# brox (BRO1 domain-containing protein BROX), Danio rerio [A3KQV2]

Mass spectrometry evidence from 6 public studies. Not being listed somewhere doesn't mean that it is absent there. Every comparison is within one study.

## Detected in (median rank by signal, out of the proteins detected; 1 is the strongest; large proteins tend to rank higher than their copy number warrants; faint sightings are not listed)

• retina; no. 460 of 1300 (1 study)
• brain; no. 470 of 800 (1 study)
• larval trunk; no. 2100 of 5700 (1 study)
• sperm; no. 2300 of 4700 (1 study)
• larva; no. 3000 of 6000 (1 study)
• atrium; no. 3400 of 5300 (1 study)
• ventricle; no. 3500 of 5000 (1 study)